== Serpina3g, Serine protease inhibitor A3G, Mus musculus [Q5I2A0] ==

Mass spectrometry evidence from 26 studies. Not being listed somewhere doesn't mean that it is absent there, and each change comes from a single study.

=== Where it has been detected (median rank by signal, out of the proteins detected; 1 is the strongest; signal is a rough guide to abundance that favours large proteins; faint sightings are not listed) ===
- tendon	#140 of 2300 (1 study)
- back skin dermis	#520 of 1900 (1 study)
- kidney glomerulus	#1200 of 8800 (1 study)
- blood plasma	#380 of 830 (3 studies, 120 to 640)
- blood basophils	#960 of 3700 (1 study)
- ear dermis	#820 of 2000 (1 study)
- bone marrow	#1700 of 6200 (1 study)
- glomerular endothelial cells	#1800 of 4000 (1 study)
- cerebrospinal fluid	#1300 of 2200 (1 study)
- brown adipose tissue	#1500 of 2600 (3 studies, 930 to 3100)
- fibroblasts	#3700 of 7900 (1 study)
- colon (Mus musculus with Citrobacter rodentium)	#3000 of 4700 (1 study)
- iKras PDAC cells	#3400 of 5100 (1 study)
- LM3 cells	#3800 of 5800 (1 study)
- gonadal adipose tissue	#4400 of 6400 (1 study)

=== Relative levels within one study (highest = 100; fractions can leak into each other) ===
- spleen 100, bone marrow 99, lung 71, subcutaneous white adipose tissue 31, down to gonadal adipose tissue 18

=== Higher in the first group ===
- Lactobacillus reuteri lysate vs untreated, day 8 of differentiation — 3T3-L1 adipocytes differentiated in culture — 28x (n=4)
- malaria-associated ARDS at 9 days post-infection vs uninfected control — serum of adult male DBA/2 mice — 2.5x (n=4)
- sepsis-associated acute kidney injury vs sepsis without kidney injury, both 24 h after LPS — kidney of adult male C57BL/6 mice — quantified only in SA-AKI (n=6)
- SEKI melanoma xenograft cachexia vs tumour-free controls, females — liver of BALB/c nude mice — 2.7x (n=2)
- SEKI melanoma xenograft cachexia vs tumour-free controls, males — liver of BALB/c nude mice — 1.8x (n=2)
- cerulein-induced acute pancreatitis vs sham — pancreas of mice — quantified only in AP (n=6)
- imiquimod with vehicle gel vs vehicle gel only — back skin of adult mice — 1.9x (n=6)

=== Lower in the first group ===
- low-quality vs standard-quality feeder layer, medium at 16 h — conditioned medium of lethally irradiated mouse 3T3-J2 fibroblast feeder cells — quantified only in SQ 16 h (n=3)
- high-fat diet vs chow diet, both without exercise — blood plasma of male C57BL/6J mice — 1.8x (n=11)
- 6-AN/Cys@ZIF-8 (24 h) vs untreated — mouse Hepa1-6 hepatoma cells — 1.6x (n=4)
- osmotic stress (sucrose 450 mosm/L, 24 h) vs control medium, both mock transfected — mouse embryonic fibroblast (MEF) cells — 2x (n=5)
- osmotic stress (sucrose 450 mosm/L, 24 h) vs control medium, both Bpgm knockdown — mouse embryonic fibroblast (MEF) cells — 2.2x (n=5)

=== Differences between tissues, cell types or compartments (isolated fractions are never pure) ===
- mesangial cells vs endothelial cells — Mus musculus — 3.5x lower (n=5)